**LOC100284862 – Putative elongation factor 1-gamma 2 in Zea mays [K7UQT7]**

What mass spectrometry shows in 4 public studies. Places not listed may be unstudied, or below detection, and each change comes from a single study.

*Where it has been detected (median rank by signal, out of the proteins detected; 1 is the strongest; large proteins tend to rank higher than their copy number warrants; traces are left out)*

- root  no. 310 of 1600 (2 studies, 290 to 330)
- leaf  no. 640 of 1500 (3 studies, 420 to 1100)

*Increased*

- leaves of popcorn maize seedlings of the osmotic-sensitive inbred line 1877-3; PEG osmotic stress vs control in sensitive line: 2.2-fold (n=3)